== NF2 (Neurofibromin 2), Chlorocebus sabaeus ==

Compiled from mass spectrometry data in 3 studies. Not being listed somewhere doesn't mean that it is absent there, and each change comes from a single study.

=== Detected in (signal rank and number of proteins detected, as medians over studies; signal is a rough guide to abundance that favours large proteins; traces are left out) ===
- Vero E6 cells	no. 3300 of 5100 (2 studies, 2300 to 4200)
- Vero E6 cells (Chlorocebus sabaeus with Severe acute respiratory syndrome coronavirus 2)	no. 3500 of 5200 (2 studies, 2700 to 4200)
- COS-7 cells	no. 4900 of 7900 (1 study)